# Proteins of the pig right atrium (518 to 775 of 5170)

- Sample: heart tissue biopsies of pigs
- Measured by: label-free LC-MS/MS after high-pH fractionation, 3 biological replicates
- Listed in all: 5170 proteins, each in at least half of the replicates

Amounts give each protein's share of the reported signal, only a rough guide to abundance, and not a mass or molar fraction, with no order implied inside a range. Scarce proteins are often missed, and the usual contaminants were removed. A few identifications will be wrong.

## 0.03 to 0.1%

| gene | accession | description |
| --- | --- | --- |
| ACO1 | ENSSSCP00000024376 | aconitase 1, soluble |
| CACYBP | ENSSSCP00000016440 | calcyclin binding protein |
| CFL1 | ENSSSCP00000030314 | cofilin 1 (non-muscle) |
| DCTN1 | ENSSSCP00000008833 | dynactin 1 |
| DNM1L | ENSSSCP00000026598 |  |
| EIF3A | ENSSSCP00000011378 | eukaryotic translation initiation factor 3, subunit A |
| ENSSSCG00000022990 | ENSSSCP00000019465 | Uncharacterized protein |
| H1FX | ENSSSCP00000012377 | H1 histone family, member X |
| ILF3 | ENSSSCP00000029712 | interleukin enhancer binding factor 3, 90kDa |
| LAMB1 | ENSSSCP00000016375 | laminin, beta 1 |
| PABPC4 | ENSSSCP00000003965 | poly(A) binding protein, cytoplasmic 4 (inducible form) |
| PSMA5 | ENSSSCP00000007285 | Sus scrofa proteasome (prosome, macropain) subunit, alpha type, 5 (PSMA5), mRNA. |
| RPS19 | ENSSSCP00000003296 | Uncharacterized protein |
| RPS3 | ENSSSCP00000015774 | ribosomal protein S3 |
| Ssc.41914 | ENSSSCP00000015862 | Elongation factor 1-alpha |

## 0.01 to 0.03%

| gene | accession | protein |
| --- | --- | --- |
| ABCB6 | ENSSSCP00000017173 | ATP-binding cassette, sub-family B (MDR/TAP), member 6 |
| ACSF3 | ENSSSCP00000024486 | acyl-CoA synthetase family member 3 |
| ACSS3 | ENSSSCP00000001005 | acyl-CoA synthetase short-chain family member 3 |
| ACTN1 | ENSSSCP00000026895 | Uncharacterized protein |
| ACTR1A | F2Z5G5 | Alpha-centractin |
| ADD3 | ENSSSCP00000011315 | adducin 3 (gamma) |
| ADPRHL1 | ENSSSCP00000025154 | ADP-ribosylhydrolase like 1 |
| AKAP12 | ENSSSCP00000004420 | A kinase (PRKA) anchor protein 12 |
| ANK1 | ENSSSCP00000007484 | ankyrin 1, erythrocytic |
| ANK2 | ENSSSCP00000009731 | ankyrin 2, neuronal |
| ANKRD1 | ENSSSCP00000011149 | Sus scrofa cardiac ankyrin repeat protein (CARP), mRNA. |
| ANXA7 | ENSSSCP00000022621 | annexin A7 |
| APOA2 | ENSSSCP00000006775 | apolipoprotein A-II |
| APOC3 | P27917 | Apolipoprotein C-III |
| APOE | ENSSSCP00000003343 | apolipoprotein E |
| APOO | ENSSSCP00000012959 | apolipoprotein O |
| ARCN1 | ENSSSCP00000021552 | archain 1 |
| ART3 | ENSSSCP00000009578 | ADP-ribosyltransferase 3 |
| ATP1B1 | P05027 | Sodium/potassium-transporting ATPase subunit beta-1 |
| B2M | ENSSSCP00000005050 | Beta-2-microglobulin |
| BCAM | ENSSSCP00000020698 | basal cell adhesion molecule (Lutheran blood group) |
| BCAP31 | ENSSSCP00000029439 | B-cell receptor-associated protein 31 |
| BCAT2 | ENSSSCP00000003397 | Branched-chain-amino-acid aminotransferase, mitochondrial |
| BCL2L13 | ENSSSCP00000021882 | BCL2-like 13 (apoptosis facilitator) |
| BDH1 | ENSSSCP00000020391 | Uncharacterized protein |
| BGN | ENSSSCP00000013573 | biglycan |
| BRP44 | ENSSSCP00000006721 | mitochondrial pyruvate carrier 2 |
| C14orf166 | ENSSSCP00000005407 | chromosome 14 open reading frame 166 |
| C7 | ENSSSCP00000017865 | complement component 7 |
| CACNA2D1 | ENSSSCP00000016329 | Sus scrofa calcium channel, voltage-dependent, alpha 2/delta subunit 1 (CACNA2D1), mRNA. |
| CAP1 | ENSSSCP00000003976 | CAP, adenylate cyclase-associated protein 1 (yeast) |
| CAPN1 | ENSSSCP00000013824 | Calpain-1 catalytic subunit |
| CAPNS1 | ENSSSCP00000025968 | Sus scrofa calpain, small subunit 1 (CAPNS1), mRNA. |
| CAPZA2 | ENSSSCP00000017617 | Sus scrofa capping protein (actin filament) muscle Z-line, alpha 2 (CAPZA2), mRNA. |
| CAPZB | ENSSSCP00000003793 | Sus scrofa capping protein (actin filament) muscle Z-line, beta (CAPZB), mRNA. |
| CDC42 | ENSSSCP00000003820 | Sus scrofa cell division cycle 42 (GTP binding protein, 25kDa) (CDC42), mRNA. |
| CDH2 | ENSSSCP00000004030 | cadherin 2, type 1, N-cadherin (neuronal) |
| CNDP2 | ENSSSCP00000005241 |  |
| COL6A1 | ENSSSCP00000026963 | collagen, type VI, alpha 1 |
| COPA | ENSSSCP00000006809 | coatomer protein complex, subunit alpha |
| COPB2 | ENSSSCP00000012432 | coatomer protein complex, subunit beta 2 (beta prime) |
| COPS4 | A7Y521 | COP9 signalosome complex subunit 4 |
| COX7A1 | ENSSSCP00000020706 | Sus scrofa cytochrome c oxidase polypeptide VIIa-muscle/heart (COX7A1), nuclear gene encoding mitochondrial protein, mRNA. |
| CSTB | Q29290 | Cystatin-B |
| CTNNB1 | ENSSSCP00000012019 | Sus scrofa catenin (cadherin-associated protein), beta 1, 88kDa (CTNNB1), mRNA. |
| CTNND1 | ENSSSCP00000014004 | catenin (cadherin-associated protein), delta 1 |
| DAG1 | ENSSSCP00000021948 | dystroglycan 1 (dystrophin-associated glycoprotein 1) |
| DARS | ENSSSCP00000016631 | aspartyl-tRNA synthetase |
| DBT | ENSSSCP00000007320 | dihydrolipoamide branched chain transacylase E2 |
| DDX1 | ENSSSCP00000009188 | Uncharacterized protein |
| DHDH | ENSSSCP00000003425 | Sus scrofa dimeric dihydrodiol dehydrogenase (SUS2DD), mRNA. |
| DNAJA4 | ENSSSCP00000001916 | Sus scrofa DnaJ (Hsp40) homolog, subfamily A, member 4 (DNAJA4), mRNA. |
| DSTN | ENSSSCP00000007548 | Sus scrofa destrin (actin depolymerizing factor) (DSTN), mRNA. |
| ECH1 | ENSSSCP00000024254 | delta(3,5)-Delta(2,4)-dienoyl-CoA isomerase, mitochondrial |
| ECI2 | ENSSSCP00000001070 | enoyl-CoA delta isomerase 2 |
| EEA1 | ENSSSCP00000000975 | early endosome antigen 1 |
| EHD1 | ENSSSCP00000013842 | EH-domain containing 1 |
| EHD4 | ENSSSCP00000022034 | EH-domain containing 4 |
| EIF2S1 | ENSSSCP00000023652 | eukaryotic translation initiation factor 2, subunit 1 alpha, 35kDa |
| EIF4H | ENSSSCP00000026669 | eukaryotic translation initiation factor 4H |
| ELOC | ENSSSCP00000006587 | transcription elongation factor B (SIII), polypeptide 1 (15kDa, elongin C) |
| ENSSSCG00000000377 | ENSSSCP00000000397 | Uncharacterized protein |
| ENSSSCG00000000430 | ENSSSCP00000025629 | Uncharacterized protein |
| ENSSSCG00000002351 | ENSSSCP00000002550 | Uncharacterized protein |
| ENSSSCG00000002382 | ENSSSCP00000002582 | transmembrane emp24-like trafficking protein 10 (yeast) |
| ENSSSCG00000002449 | ENSSSCP00000002650 | NADH dehydrogenase (ubiquinone) 1 beta subcomplex, 1, 7kDa |
| ENSSSCG00000002538 | ENSSSCP00000002746 |  |
| ENSSSCG00000002550 | ENSSSCP00000002761 | chromosome 14 open reading frame 2 |
| ENSSSCG00000003007 | ENSSSCP00000003258 | Uncharacterized protein |
| ENSSSCG00000004963 | ENSSSCP00000005340 | Uncharacterized protein |
| ENSSSCG00000005422 | ENSSSCP00000005817 | nipsnap homolog 3A (C. elegans) |
| ENSSSCG00000006229 | ENSSSCP00000006641 | Uncharacterized protein |
| ENSSSCG00000007843 | ENSSSCP00000008372 | Uncharacterized protein |
| ENSSSCG00000010001 | ENSSSCP00000010673 | up-regulated during skeletal muscle growth 5 homolog (mouse) |
| ENSSSCG00000010077 | ENSSSCP00000010750 | Uncharacterized protein |
| ENSSSCG00000013607 | ENSSSCP00000014461 | Uncharacterized protein |
| ENSSSCG00000015103 | ENSSSCP00000016026 | ribosomal protein S25 |
| ENSSSCG00000017783 | ENSSSCP00000018841 | myosin XVIIIA |
| ENSSSCG00000017807 | ENSSSCP00000018866 | glyoxalase domain containing 4 |
| ENSSSCG00000020706 | ENSSSCP00000025123 |  |
| ENSSSCG00000020775 | ENSSSCP00000026778 | Uncharacterized protein |
| ENSSSCG00000022174 | ENSSSCP00000027933 | Uncharacterized protein |
| ENSSSCG00000024692 | ENSSSCP00000023115 | ribosome binding protein 1 |
| ENSSSCG00000026127 | ENSSSCP00000025450 | Uncharacterized protein |
| ENSSSCG00000026558 | ENSSSCP00000026789 | Uncharacterized protein |
| ENSSSCG00000027658 | ENSSSCP00000022193 | Uncharacterized protein |
| ENSSSCG00000027757 | ENSSSCP00000021929 | fission 1 (mitochondrial outer membrane) homolog (S. cerevisiae) |
| ENSSSCG00000028626 | ENSSSCP00000026125 | Uncharacterized protein |
| ENSSSCG00000028800 | ENSSSCP00000020794 | Uncharacterized protein |
| ENSSSCG00000029337 | ENSSSCP00000021984 | Uncharacterized protein |
| ENSSSCG00000029589 | ENSSSCP00000027950 |  |
| ENSSSCG00000029613 | ENSSSCP00000024655 | synemin, intermediate filament protein |
| ENSSSCG00000029802 | ENSSSCP00000019379 |  |
| ENSSSCG00000029846 | ENSSSCP00000022567 | Uncharacterized protein |
| ENSSSCG00000030023 | ENSSSCP00000019707 | histone cluster 1, H1b |
| ENSSSCG00000030265 | ENSSSCP00000024448 | Uncharacterized protein |
| ENSSSCG00000030295 | ENSSSCP00000024537 | Uncharacterized protein |
| ENSSSCG00000030364 | ENSSSCP00000024999 | ethylmalonic encephalopathy 1 |
| ENSSSCP00000017344 | ENSSSCP00000017344 | septin 2 |
| EPB41L3 | ENSSSCP00000003993 | erythrocyte membrane protein band 4.1-like 3 |
| EPHX1 | ENSSSCP00000011571 | Sus scrofa epoxide hydrolase 1, microsomal (xenobiotic) (EPHX1), mRNA. |
| FAM129A | ENSSSCP00000016504 | family with sequence similarity 129, member A |
| FHL2 | ENSSSCP00000008698 | four and a half LIM domains 2 |
| FKBP3 | ENSSSCP00000026583 |  |
| FNBP1L | ENSSSCP00000007349 | formin binding protein 1-like |
| GANAB | ENSSSCP00000025647 | glucosidase, alpha |
| GPD2 | ENSSSCP00000016821 | Uncharacterized protein |
| GSTO1 | Q9N1F5 | Glutathione S-transferase omega-1 |
| H3-3A | Q71LE2 | Histone H3.3 |
| HDGF | ENSSSCP00000006893 | hepatoma-derived growth factor |
| HIBCH | ENSSSCP00000017003 |  |
| HIP1 | ENSSSCP00000008224 | huntingtin interacting protein 1 |
| HMGB2 | ENSSSCP00000010363 | Sus scrofa high mobility group box 2 (HMGB2), mRNA. |
| HNRNPC | ENSSSCP00000024485 | Sus scrofa heterogeneous nuclear ribonucleoprotein C (C1/C2) (HNRNPC), transcript variant 1, mRNA. |
| HNRNPD | ENSSSCP00000009863 | heterogeneous nuclear ribonucleoprotein D (AU-rich element RNA binding protein 1, 37kDa) |
| HNRNPR | ENSSSCP00000024760 | heterogeneous nuclear ribonucleoprotein R |
| HP1BP3 | ENSSSCP00000003811 | heterochromatin protein 1, binding protein 3 |
| HPRT1 | ENSSSCP00000025410 | hypoxanthine-guanine phosphoribosyltransferase |
| HSPA2 | ENSSSCP00000002468 | heat shock 70kDa protein 2 |
| HSPB6 | ENSSSCP00000027595 | heat shock protein, alpha-crystallin-related, B6 |
| HSPG2 | ENSSSCP00000003814 | Uncharacterized protein |
| HUWE1 | ENSSSCP00000019874 | HECT, UBA and WWE domain containing 1, E3 ubiquitin protein ligase |
| HYOU1 | ENSSSCP00000016029 | hypoxia up-regulated 1 |
| ICA | ENSSSCP00000021371 | Sus scrofa porcine inhibitor of carbonic anhydrase (ICA), mRNA. |
| IMPA1 | ENSSSCP00000027371 | inositol(myo)-1(or 4)-monophosphatase 1 |
| IMPDH2 | ENSSSCP00000012125 | IMP (inosine 5-monophosphate) dehydrogenase 2 |
| ISOC1 | ENSSSCP00000015167 | isochorismatase domain containing 1 |
| JUP | ENSSSCP00000018469 | Sus scrofa junction plakoglobin (JUP), mRNA. |
| KHDRBS1 | ENSSSCP00000025836 |  |
| KHSRP | ENSSSCP00000014384 | KH-type splicing regulatory protein |
| KIF5B | ENSSSCP00000011761 | Uncharacterized protein |
| KNG1 | ENSSSCP00000012573 | kininogen 1 |
| KRT8 | ENSSSCP00000000267 | keratin 8 |
| KYAT3 | ENSSSCP00000007383 | cysteine conjugate-beta lyase 2 |
| LAMA4 | ENSSSCP00000004775 | Uncharacterized protein |
| LAMB2 | ENSSSCP00000012130 | laminin, beta 2 (laminin S) |
| LETM1 | ENSSSCP00000030822 | leucine zipper-EF-hand containing transmembrane protein 1 |
| LMNB2 | ENSSSCP00000021598 | lamin B2 |
| MACF1 | ENSSSCP00000003959 | microtubule-actin crosslinking factor 1 |
| MACROD1 | ENSSSCP00000013870 | Sus scrofa MACRO domain containing 1 (MACROD1), mRNA. |
| MATR3 | ENSSSCP00000015258 | matrin 3 |
| MCCC1 | ENSSSCP00000027334 | methylcrotonoyl-CoA carboxylase 1 (alpha) |
| MCEE | ENSSSCP00000005216 | methylmalonyl CoA epimerase |
| MTCH2 | ENSSSCP00000014060 | mitochondrial carrier 2 |
| MTX2 | ENSSSCP00000027271 | Sus scrofa metaxin 2 (MTX2), nuclear gene encoding mitochondrial protein, mRNA. |
| MVP | ENSSSCP00000026257 | major vault protein |
| MYH3 | ENSSSCP00000019082 | myosin, heavy chain 3, skeletal muscle, embryonic |
| NAA50 | ENSSSCP00000012698 | N(alpha)-acetyltransferase 50, NatE catalytic subunit |
| NAP1L4 | ENSSSCP00000013667 | nucleosome assembly protein 1-like 4 |
| NCAM1 | ENSSSCP00000015970 | neural cell adhesion molecule 1 |
| NDUFA11 | ENSSSCP00000023218 | Uncharacterized protein |
| NDUFAB1 | ENSSSCP00000011508 | NADH dehydrogenase (ubiquinone) 1, alpha/beta subcomplex, 1, 8kDa |
| NDUFB7 | ENSSSCP00000014649 | NADH dehydrogenase (ubiquinone) 1 beta subcomplex, 7, 18kDa |
| NDUFB8 | ENSSSCP00000006577 | Sus scrofa NADH dehydrogenase (ubiquinone) 1 beta subcomplex, 8, 19kDa (NDUFB8), nuclear gene encoding mitochondrial protein, mRNA. |
| NDUFS4 | ENSSSCP00000017902 | NADH dehydrogenase (ubiquinone) Fe-S protein 4, 18kDa (NADH-coenzyme Q reductase) |
| NDUFS7 | ENSSSCP00000023561 | NADH dehydrogenase (ubiquinone) Fe-S protein 7, 20kDa (NADH-coenzyme Q reductase) |
| NEXN | ENSSSCP00000004076 | nexilin (F actin binding protein) |
| NHLRC2 | ENSSSCP00000011342 | NHL repeat-containing protein 2 |
| NIPSNAP3B | ENSSSCP00000005819 | nipsnap homolog 3B (C. elegans) |
| NME3 | ENSSSCP00000008561 | NME/NM23 nucleoside diphosphate kinase 3 |
| NRAP | ENSSSCP00000011336 | nebulin-related anchoring protein |
| NSFL1C | ENSSSCP00000007652 | NSFL1 (p97) cofactor (p47) |
| NT5C1A | ENSSSCP00000003967 | 5-nucleotidase, cytosolic IA |
| NUMA1 | ENSSSCP00000015721 | nuclear mitotic apparatus protein 1 |
| OAT | ENSSSCP00000011444 | ornithine aminotransferase |
| OCIAD1 | ENSSSCP00000009413 | OCIA domain containing 1 |
| OGN | ENSSSCP00000020799 | Uncharacterized protein |
| PALMD | ENSSSCP00000007329 | palmdelphin |
| PAPSS2 | ENSSSCP00000011126 | 3-phosphoadenosine 5-phosphosulfate synthase 2 |
| PDP1 | ENSSSCP00000006519 | pyruvate dehyrogenase phosphatase catalytic subunit 1 |
| PGD | ENSSSCP00000003687 | phosphogluconate dehydrogenase |
| PGRMC1 | ENSSSCP00000013423 | Sus scrofa progesterone receptor membrane component 1 (PGRMC1), mRNA. |
| PHKA1 | ENSSSCP00000013207 |  |
| PLS3 | ENSSSCP00000013396 | plastin 3 |
| PPP1CA | ENSSSCP00000013730 | Sus scrofa protein phosphatase 1 catalytic subunit alpha isoform (LOC733611), mRNA. |
| PSAP | ENSSSCP00000026917 | Sus scrofa prosaposin (PSAP), mRNA. |
| PSMA2 | ENSSSCP00000020984 | Proteasome subunit alpha type |
| PSMA3 | ENSSSCP00000005449 | Proteasome subunit alpha type |
| PSMA4 | ENSSSCP00000001911 | proteasome (prosome, macropain) subunit, alpha type, 4 |
| PSMA7 | ENSSSCP00000028149 | proteasome (prosome, macropain) subunit, alpha type, 7 |
| PSMB1 | ENSSSCP00000026229 | proteasome (prosome, macropain) subunit, beta type, 1 |
| PSMC2 | ENSSSCP00000016354 | Uncharacterized protein |
| PSMC3 | ENSSSCP00000014067 | proteasome (prosome, macropain) 26S subunit, ATPase, 3 |
| PSMC5 | P62197 | 26S proteasome regulatory subunit 8 |
| PSMC6 | ENSSSCP00000005416 | proteasome (prosome, macropain) 26S subunit, ATPase, 6 |
| PSMD11 | ENSSSCP00000018786 | proteasome (prosome, macropain) 26S subunit, non-ATPase, 11 |
| PSMD2 | ENSSSCP00000022604 | proteasome (prosome, macropain) 26S subunit, non-ATPase, 2 |
| PSME2 | ENSSSCP00000002190 | proteasome activator complex subunit 2 |
| PTGES2 | ENSSSCP00000006036 | prostaglandin E synthase 2 |
| RAB10 | ENSSSCP00000009139 | RAB10, member RAS oncogene family |
| RAB11B | ENSSSCP00000014453 | RAB11B, member RAS oncogene family |
| RAB1A | ENSSSCP00000008922 | RAB1A, member RAS oncogene family |
| RAC2 | ENSSSCP00000024705 | ras-related C3 botulinum toxin substrate 2 (rho family, small GTP binding protein Rac2) |
| RACK1 | P63246 | Small ribosomal subunit protein RACK1 |
| RANBP1 | ENSSSCP00000010810 | RAN binding protein 1 |
| RHOC | ENSSSCP00000007228 | ras homolog family member C |
| RMDN1 | ENSSSCP00000006546 | regulator of microtubule dynamics 1 |
| RPL10A | ENSSSCP00000001676 | Sus scrofa ribosomal protein L10a (RPL10A), mRNA. |
| RPL11 | ENSSSCP00000022003 | ribosomal protein L11 |
| RPL12 | ENSSSCP00000006012 | 60S ribosomal protein L12 |
| RPL13 | ENSSSCP00000027026 | ribosomal protein L13 |
| RPL13A | ENSSSCP00000003433 | Sus scrofa ribosomal protein L13a (RPL13A), transcript variant 1, mRNA. |
| RPL14 | ENSSSCP00000012018 | Sus scrofa ribosomal protein L14 (RPL14), mRNA. |
| RPL17 | ENSSSCP00000027325 | ribosomal protein L17 |
| RPL19 | ENSSSCP00000018556 |  |
| RPL21 | ENSSSCP00000009925 | ribosomal protein L21 |
| RPL26 | ENSSSCP00000020139 | ribosomal protein L26 |
| RPL27A | ENSSSCP00000015499 | Uncharacterized protein |
| RPL30 | ENSSSCP00000006493 | ribosomal protein L30 |
| RPLP1 | ENSSSCP00000005345 | 60S acidic ribosomal protein P1 |
| RPS10 | ENSSSCP00000001659 | ribosomal protein S10 |
| RPS11 | ENSSSCP00000003432 | Sus scrofa ribosomal protein S11 (RPS11), mRNA. |
| RPS12 | P46405 | Small ribosomal subunit protein eS12 |
| RPS18 | P62272 | Small ribosomal subunit protein uS13 |
| RPS20 | ENSSSCP00000006662 | ribosomal protein S20 |
| RPS2E | ENSSSCP00000024145 | ribosomal protein S2 |
| RPS5 | ENSSSCP00000004324 | ribosomal protein S5 |
| S100A10 | ENSSSCP00000007051 | Protein S100-A10 |
| S100A9 | ENSSSCP00000007023 | Sus scrofa S100 calcium binding protein A9 (S100A9), mRNA. |
| SARS | ENSSSCP00000007290 | seryl-tRNA synthetase |
| SERPINB1 | ENSSSCP00000001081 | Leukocyte elastase inhibitor |
| SERPIND1 | ENSSSCP00000010766 | serpin peptidase inhibitor, clade D (heparin cofactor), member 1 |
| SERPINF1 | ENSSSCP00000018879 | serpin peptidase inhibitor, clade F (alpha-2 antiplasmin, pigment epithelium derived factor), member 1 |
| SET | ENSSSCP00000006060 |  |
| SGCG | ENSSSCP00000009899 |  |
| SMARCA5 | ENSSSCP00000009652 | SWI/SNF related, matrix associated, actin dependent regulator of chromatin, subfamily a, member 5 |
| SORBS1 | ENSSSCP00000011181 | sorbin and SH3 domain containing 1 |
| STAT1 | ENSSSCP00000017010 | Sus scrofa signal transducer and activator of transcription 1, 91kDa (STAT1), mRNA. |
| STOM_tv1 | ENSSSCP00000005913 | stomatin |
| SYNCRIP | ENSSSCP00000004639 | synaptotagmin binding, cytoplasmic RNA interacting protein |
| TIMM13 | ENSSSCP00000026964 | translocase of inner mitochondrial membrane 13 homolog (yeast) |
| TMPO | ENSSSCP00000000950 | Sus scrofa thymopoietin (TMPO), mRNA. |
| TOMM70 | ENSSSCP00000012745 |  |
| TPR | ENSSSCP00000016515 | translocated promoter region, nuclear basket protein |
| UBE2V1 | ENSSSCP00000022959 | ubiquitin-conjugating enzyme E2 variant 1 |
| UGP2 | ENSSSCP00000008931 | UDP-glucose pyrophosphorylase 2 |
| UNC45B | ENSSSCP00000018773 | unc-45 homolog B (C. elegans) |
| UQCR10 | ENSSSCP00000027187 | Sus scrofa ubiquinol-cytochrome c reductase complex 7.2 kDa protein (UQCR10), nuclear gene encoding mitochondrial protein, mRNA. |
| USO1 | ENSSSCP00000009573 | USO1 vesicle transport factor |
| USP5 | ENSSSCP00000000729 | ubiquitin specific peptidase 5 (isopeptidase T) |
| XIRP1 | ENSSSCP00000012011 | xin actin-binding repeat containing 1 |
| YBX3 | ENSSSCP00000026338 | Y box binding protein 3 |
| YWHAQ | ENSSSCP00000009207 | Uncharacterized protein |